# DHPS1 – 4-hydroxy-tetrahydrodipicolinate synthase in Glycine max

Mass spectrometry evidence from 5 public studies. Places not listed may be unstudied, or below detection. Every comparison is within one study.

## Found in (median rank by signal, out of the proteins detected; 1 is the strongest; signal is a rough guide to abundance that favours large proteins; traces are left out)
root	no. 1600 of 5500 (1 study)
alternative protein food	no. 1400 of 4300 (1 study)
radicle	no. 1500 of 3100 (1 study)
seed	no. 1900 of 3500 (1 study)
leaf	no. 2700 of 7200 (1 study)